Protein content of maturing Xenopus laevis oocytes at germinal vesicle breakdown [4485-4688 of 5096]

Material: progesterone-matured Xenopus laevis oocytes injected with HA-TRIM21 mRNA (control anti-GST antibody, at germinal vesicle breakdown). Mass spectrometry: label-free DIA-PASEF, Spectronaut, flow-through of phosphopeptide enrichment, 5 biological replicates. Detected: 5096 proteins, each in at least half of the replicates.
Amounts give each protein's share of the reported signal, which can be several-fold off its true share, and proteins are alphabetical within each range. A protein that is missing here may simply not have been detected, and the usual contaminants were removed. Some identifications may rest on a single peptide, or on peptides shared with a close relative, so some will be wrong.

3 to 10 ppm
gene_name	accession	protein
abcc2.L	A0A1L8FJH9	ABC-type glutathione-S-conjugate transporter
abraxas2.S	A0A8J0Q0E3	BRISC complex subunit Abro1
acy1.1.S	A0A8J1N267	N-acyl-aliphatic-L-amino acid amidohydrolase
adar.S	A0A1L8F4Z0	Adenosine deaminase, RNA-specific S homeolog isoform X2
adgrl2.S	A0A1L8GFI9	Adhesion G protein-coupled receptor L2 isoform X32
alyref-b	Q6GLW1	THO complex subunit 4-B
ap3b2.S	A0A1L8HRF7	AP-3 complex subunit beta
aptx	Q7T287	Aprataxin
arsd.L	A0A1L8HDI9	Arylsulfatase D L homeolog isoform X1
atg13.S	A0A1L8GDQ9	Autophagy-related protein 13
atg2a.L	A0A1L8GJJ2	Autophagy-related protein 2 homolog A
atp2a3.S	A0A1L8H8B2	Calcium-transporting ATPase
baz1a	Q8UVR5	Bromodomain adjacent to zinc finger domain protein 1A
bsdc1.L	A0A8J0UEM8	BSD domain-containing protein 1-A isoform X1
bub3.S	A0A1L8FEC6	Mitotic checkpoint protein BUB3
cacybp.L	A0A1L8GMJ1	Calcyclin-binding protein
cdc73.L	A0A1L8GND2	Parafibromin
cdca9	Q4V7H8	Borealin-2
cdh3.L	P33152	Blastomere cadherin
cep41-b	A0JPH7	Centrosomal protein of 41 kDa B
cftr	P26363	Cystic fibrosis transmembrane conductance regulator
cgn	Q9PTD7	Cingulin
chaf1a-a	Q98TA5	Chromatin assembly factor 1 subunit A-A
chaf1a-b	A0JMT0	Chromatin assembly factor 1 subunit A-B
cisd2-b/cisd2-a	Q6AZG1	CDGSH iron-sulfur domain-containing protein 2B
clspn	Q9DF50	Claspin
cnot11.S	A0A8J0UL20	CCR4-NOT transcription complex subunit 11
cog1.S	A0A1L8EM47	Conserved oligomeric Golgi complex subunit 1
colgalt1-a	A0JPH3	Procollagen galactosyltransferase 1-A
csnk1e.S	A0A1L8GH49	non-specific serine/threonine protein kinase
CTBP1	Q13363	C-terminal-binding protein 1
ctif.S	A0A1L8HS24	CBP80/20-dependent translation initiation factor
ctnna1.L	A0A1L8GWT0	Catenin alpha-1
daglb.L	A0A1L8EY05	sn-1-specific diacylglycerol lipase
dalrd3.L	A0A1L8GPV7	DALR anticodon-binding domain-containing protein 3
dcaf1.S	A0A1L8GHG5	DDB1- and CUL4-associated factor 1 isoform X1
dcun1d2.S	A0A8J0UH49	DCN1-like protein
ddx19b.L	A0A1L8FPD8	RNA helicase
dhx37.L	A0A8J1L2K2	Activating signal cointegrator 1 complex subunit 3
dicer1.S	A0A8J1LLF7	Endoribonuclease Dicer-S
dis3l	Q6GN11	DIS3-like exonuclease 1
dmap1.L	A0A974D663	DNA methyltransferase 1-associated protein 1
dnm2.S	A0A8J0U263	dynamin GTPase
dnmt1.L	P79922	DNA (cytosine-5)-methyltransferase
dok1.L	A0A8J1M3W4	Docking protein 1 L homeolog isoform X1
dync2li1.S	A0A1L8G1B7	Cytoplasmic dynein 2 light intermediate chain 1
ect2.L	A0A1L8GAI2	Epithelial Cell Transforming 2 L homeolog isoform X1
edc3	Q5XH48	Enhancer of mRNA-decapping protein 3
eif4e2.L	A0A8J1MQI1	Eukaryotic translation initiation factor 4E family member 2 L homeolog isoform X1
eif4g3.L	A0A1L8FP62	Eukaryotic translation initiation factor 4 gamma 3 isoform X2
elavl2.L	A0A8J0TEL3	ELAV-like protein
eps15.L	A0A1L8GMJ7	Epidermal growth factor receptor substrate 15 isoform X3
faah.2.S	A0A8J0V656	fatty-acid amide hydrolase 1-like
fam83c.L	A0A1L8ES39	Protein FAM83C
fignl1	Q6DDU8	Fidgetin-like protein 1
fkbp10.L	Q9I8P8	peptidylprolyl isomerase
fmr1-a	P51113	Fragile X messenger ribonucleoprotein 1 homolog A
ftsj3.L	A0A1L8FKB5	pre-rRNA processing protein FTSJ3
gatb.L	A0A1L8HUH6	Glutamyl-tRNA(Gln) amidotransferase subunit B, mitochondrial
gfm2.L	A0A1L8I2R0	Ribosome-releasing factor 2, mitochondrial
gkap1-b	Q8AVX1	G kinase-anchoring protein 1-B
gripap1.L	A0A8J1LF38	GRIP1-associated protein 1 isoform X5
gss	P35668	Glutathione synthetase
hdgfl2	Q32N87	Hepatoma-derived growth factor-related protein 2
hexd.L	A0A1L8EUL2	beta-N-acetylhexosaminidase
hic2.L	A0A1L8I0J5	Hypermethylated in cancer 2 L homeolog isoform X3
homer2.L	A0A1L8H0M4	Homer 2 isoform X1
ift81.L	A0A1L8I137	Intraflagellar transport protein 81 homolog isoform X1
ints8	Q4V847	Integrator complex subunit 8
iqgap2.S	A0A8J1LJX2	IQ motif containing GTPase activating protein 2 S homeolog isoform X3
irf5.S	A0A1L8GTJ1	Interferon regulatory factor 5 isoform X1
katnbl1.S	A0A8J1LL94	KATNB1-like protein 1
kbtbd2.L	A0A1L8FWV2	Kelch repeat and BTB domain-containing protein 2
kdm3a.L	A0A8J1M1N1	Lysine-specific demethylase
lman1.S	A0A8J0PR82	Lectin, mannose binding 1 S homeolog precursor
LOC108696078	A0A8J1L9C2	Ankyrin-3 isoform X1
LOC108700584	A0A8J1LL48	Kinetochore scaffold 1
LOC108704125	A0A8J0U3W3	COP9 signalosome complex subunit 1-like isoform X1
LOC108707775	A0A1L8HBX4	Fibrous sheath CABYR-binding protein
LOC108709545	A0A1L8H7R1	Probable Beta-D-xylosidase 5
LOC108710067	A0A1L8HBF0	Glucose 1,6-bisphosphate synthase
LOC108710859	A0A8J0UQ64	WD repeat-containing protein 55
LOC108712935	A0A8J0UVN8	Myocardial zonula adherens protein isoform X2
LOC108719284	A0A8J1L083	Brefeldin A-inhibited guanine nucleotide-exchange protein 1 isoform X2
LOC108719466	A0A1L8G0E9	Kinesin-like protein
LOC121400439	A0A8J1MEI2	DNA-directed DNA polymerase
madd.L	A0A1L8GIW3	MAP kinase-activating death domain protein
map4k4.S	A0A1L8H8S9	non-specific serine/threonine protein kinase
me3.L	A0A8J1M6Q8	Malic enzyme
med15.S	A0A8J0U1Y6	Mediator of RNA polymerase II transcription subunit 15
med18.L	A0A1L8HEA0	Mediator of RNA polymerase II transcription subunit 18
med23	Q6P423	Mediator of RNA polymerase II transcription subunit 23
med8-a/med8-b	Q5HZZ6	Mediator of RNA polymerase II transcription subunit 8-A
mios-b/mios-a	A4QNS7	GATOR2 complex protein MIOS-B
mis18a.S	A0A1L8H569	Protein Mis18-alpha
msra.L	A0A1L8GCG0	peptide-methionine (S)-S-oxide reductase
mtdh.S	A0A8J1L0M8	Uncharacterized protein LOC446286 isoform X1
mtmr6.L	A0A1L8HJ23	phosphatidylinositol-3-phosphatase
NAT1	Q5KTT8	Eukaryotic translation initiation factor 4 gamma 2
nat10.L	A0A8J0V053	RNA cytidine acetyltransferase
nckap1.S	A0A1L8EPI1	Nck-associated protein 1
ndufa13.L	Q66KN4	NADH dehydrogenase [ubiquinone] 1 alpha subcomplex subunit 13
ndufa6.S	A0A974D2K1	NADH dehydrogenase [ubiquinone] 1 alpha subcomplex subunit 6
ndufaf4.L	A0A1L8G9H5	NADH dehydrogenase [ubiquinone] 1 alpha subcomplex assembly factor 4
ndufb9.S	A0A1L8FTV8	NADH dehydrogenase [ubiquinone] 1 beta subcomplex subunit 9
nelfe.S	A0A974C459	Negative elongation factor E
nhlrc3.S	A0A1L8HAE7	peptidylamidoglycolate lyase
nrde2.L	A0A8J0TEL8	NRDE-2, necessary for RNA interference, domain containing L homeolog isoform X1
nudt15.L	A0A8J0UCV1	Nucleotide triphosphate diphosphatase NUDT15
nufip2	A0A0B5G8S0	Nufip2
nup210.L	A0A8J0U374	Nuclear pore membrane glycoprotein 210
osbpl11.S	A0A1L8ENK3	Oxysterol-binding protein
osbpl9.S	A0A1L8GFV6	Oxysterol-binding protein
pik3ca.S	A0A1L8G3Z7	phosphatidylinositol-4,5-bisphosphate 3-kinase
pik3cg.S	A0A1L8GTX9	phosphatidylinositol-4,5-bisphosphate 3-kinase
plcg1.S	A0A8J1LVS3	1-phosphatidylinositol 4,5-bisphosphate phosphodiesterase gamma
polr2a.L	A0A1L8H4P4	DNA-directed RNA polymerase subunit
polr3k.S	A0A974H1H0	DNA-directed RNA polymerase subunit
ppp4r2.S	A0A8J1N1G0	Serine/threonine-protein phosphatase 4 regulatory subunit 2-B isoform X1
prc1.2.S	A0A8J0TN13	Protein regulator of cytokinesis 1, gene 2 S homeolog isoform X1
qrsl1	Q8AVG9	Glutamyl-tRNA(Gln) amidotransferase subunit A, mitochondrial
rabgef1.S	A0A1L8H682	Rab5 GDP/GTP exchange factor isoform X3
ramac.L	A0A1L8H0W2	RNA guanine-N7 methyltransferase activating subunit
rcc1.S	A0A8J0UI60	Regulator of chromosome condensation isoform X1
rcn2.S	A0A1L8FGC8	Reticulocalbin-2 isoform X2
rnf112.L	A0A8J0TVB8	Ring finger protein 112 L homeolog isoform X1
rnf214.L	A0A1L8FLP8	RING finger protein 214 isoform X1
rpap2.L	A0A1L8GMX2	RNA polymerase II subunit B1 CTD phosphatase RPAP2 homolog
rpusd4.L	A0A1L8EYW4	Pseudouridylate synthase RPUSD4, mitochondrial
rwdd1.L	A0A974CVR2	RWD domain-containing protein
sdhc.S	A0A1L8F4T3	Succinate dehydrogenase cytochrome b560 subunit, mitochondrial
setdb1.S	A0A1L8F4F5	Histone-lysine N-methyltransferase SETDB1-like isoform X1
sh3d19.L	A0A1L8HUC9	SH3 domain-containing protein 19 isoform X1
slc4a11.S	A0A8J1M0M3	Sodium bicarbonate transporter-like protein 11 isoform X2
slc4a1ap.L	A0A1L8G6W5	Kanadaptin isoform X1
slx9.L	A0A8J0TR72	Family with sequence similarity 207 member A L homeolog isoform X1
smc6	Q6P9I7	Structural maintenance of chromosomes protein 6
smg9	Q05AW9	Nonsense-mediated mRNA decay factor SMG9
snrnp27	Q6GLZ8	U4/U6.U5 small nuclear ribonucleoprotein 27 kDa protein
snx27.S	A0A1L8F555	Sorting nexin-27 isoform X1
stau2.L	A0A8J1KVT6	Double-stranded RNA-binding protein Staufen homolog 2
stk38l.S	A0A8J1MP02	Serine/threonine kinase 38 like S homeolog isoform X1
stt3a.S	A0A1L8FFS2	Dolichyl-diphosphooligosaccharide--protein glycosyltransferase subunit STT3A
tbc1d4.L	A0A1L8HHL4	TBC1 domain family member 4 L homeolog isoform X4
tbc1d8b.L	A0A1L8F7K9	TBC1 domain family member 8B
tdrd3.S	A0A1L8H9B2	Tudor domain-containing protein 3
tjp3.L	A0A1L8HW84	Uncharacterized protein LOC734528 isoform X3
tmem45b	Q6NS09	Transmembrane protein 45B
trappc13	Q6GPR5	Trafficking protein particle complex subunit 13
trrap.S	A0A1L8EQF0	Transformation/transcription domain-associated protein
tsc22d1.S	A0A1L8H9D9	TSC22 domain family protein 1
ttc21b.L	A0A8J1LRR7	Tetratricopeptide repeat protein 21B
ttc5.S	A0A1L8HPT6	Tetratricopeptide repeat protein 5 isoform X1
ttc8.L	A0A1L8F9F6	Tetratricopeptide repeat protein 8 isoform X1
txlng.L	A0A8J0UFK2	Gamma-taxilin
txn2.S	A0A1L8GGT7	Thioredoxin, mitochondrial
ube3d.S	Q5PQ45	E3 ubiquitin-protein ligase E3D
ube4a.L	A0A1L8FLJ3	Ubiquitin conjugation factor E4 A
ube4b.L	A0A8J0T892	Ubiquitin conjugation factor E4 B isoform X1
ubr1.L	A0A1L8FAF2	E3 ubiquitin-protein ligase
ubtf-a/ubtf-b	P25979	Nucleolar transcription factor 1-A
unc119b-b	Q6INE2	Protein unc-119 homolog B-B
uqcrh.L	A0A1L8GMB4	Cytochrome b-c1 complex subunit 6
usp15.S	A0A1L8GUE1	Ubiquitin carboxyl-terminal hydrolase
vps28.S	A0A974DI89	Vacuolar protein sorting-associated protein 28 homolog
vps37a.L	A0A1L8HU43	Vacuolar protein Sorting 37 homolog A L homeolog isoform X1
washc5.S	A0A1L8FTZ2	WASH complex subunit 5
XELAEV_18004984mg	A0A974I286	Ig-like domain-containing protein
XELAEV_18007442mg	A0A974E1B5	RRM domain-containing protein
XELAEV_18008760mg	A0A974DR21	N-acetyltransferase domain-containing protein
XELAEV_18012082mg	A0A974DNE8	YTH domain-containing family protein
XELAEV_18013235mg	A0A974DP58	WW domain-binding protein 4
XELAEV_18013593mg	A0A974DPY9	Uncharacterized protein
XELAEV_18013690mg	A0A974DQ45	Uncharacterized protein
XELAEV_18013979mg	A0A974HZJ9	Tripeptidyl-peptidase 1
XELAEV_18015585mg	A0A974DIA2	Lysosome-associated membrane glycoprotein 1
XELAEV_18016752mg	A0A974DCM1	C1q domain-containing protein
XELAEV_18017621mg	A0A974DE99	C2H2-type domain-containing protein
XELAEV_18018005mg	A0A974DCG7	Ras-related protein Rab-8B
XELAEV_18019582mg	A0A974HUV3	Ubiquitin-like protease family profile domain-containing protein
XELAEV_18024934mg	A0A974D0W6	Heat shock factor-binding protein 1
XELAEV_18025615mg	A0A974D2A7	3beta-hydroxysteroid 3-dehydrogenase
XELAEV_18027174mg	A0A974CXC4	Tubulin epsilon chain
XELAEV_18028040mg	A0A974CYX8	Ribonucleoside-diphosphate reductase subunit M2
XELAEV_18028109mg	A0A974CXJ1	Vitellogenin domain-containing protein
XELAEV_18028284mg	A0A974CZC3	AB hydrolase-1 domain-containing protein
XELAEV_18028444mg	A0A974HKY8	Keratinocyte-associated protein 3
XELAEV_18028672mg	A0A974CS19	RRP15-like protein
XELAEV_18033450mg	A0A974CLL6	vesicle-fusing ATPase
XELAEV_18035617mg	A0A974HC99	Transmembrane protein 52
XELAEV_18037121mg	A0A974CCT4	JmjC domain-containing protein
XELAEV_18039132mg	A0A974C763	Death domain-associated protein 6
XELAEV_18039484mg	A0A974C7X0	Spermatogenesis-defective protein 39 homolog
XELAEV_18039602mg	A0A974C856	Cyclin-K
XELAEV_18040663mg	A0A974H938	Peroxisomal biogenesis factor 19
XELAEV_18040947mg	A0A974H9C2	Uncharacterized protein
XELAEV_18041091mg	A0A974C1H2	RNA polymerase II-associated protein 1
XELAEV_18042483mg	A0A974C5B7	Small ribosomal subunit protein mS40
XELAEV_18043067mg	A0A974H226	Cytidyltransferase-like domain-containing protein
XELAEV_18044378mg	A0A974BYT3	Transcription elongation factor Eaf N-terminal domain-containing protein
XELAEV_18045409mg	A0A974H4M6	Hematological and neurological expressed 1-like protein
xrcc4.L	A0A1L8I1T7	X-ray repair complementing defective repair in Chinese hamster cells 4 L homeolog isoform X2
zgpat	Q5U4Z3	Zinc finger CCCH-type with G patch domain-containing protein
znf598.S	A0A8J0Q3K0	RING-type E3 ubiquitin transferase